# Candida albicans RPS14B – Small ribosomal subunit protein uS11

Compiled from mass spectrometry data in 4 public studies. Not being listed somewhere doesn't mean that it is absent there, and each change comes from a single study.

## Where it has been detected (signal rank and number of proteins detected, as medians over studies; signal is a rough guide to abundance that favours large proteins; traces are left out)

cultured cells; #100 of 3600 (3 studies, 65 to 130)
bone marrow-derived macrophages (Mus musculus with Candida albicans); #240 of 9300 (1 study)

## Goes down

Candida albicans SC5314 cells; Lee medium vs YNB minimal medium: 2x (n=4)